== XP_017274920.1 (LIM and SH3 domain protein 1) in Kryptolebias marmoratus ==

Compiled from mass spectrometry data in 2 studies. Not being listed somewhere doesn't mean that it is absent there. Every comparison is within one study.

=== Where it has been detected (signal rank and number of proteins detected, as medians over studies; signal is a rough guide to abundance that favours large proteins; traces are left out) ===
* forebrain: #160 of 1200 (1 study)
* brain: #180 of 810 (1 study)
* liver: #490 of 800 (1 study)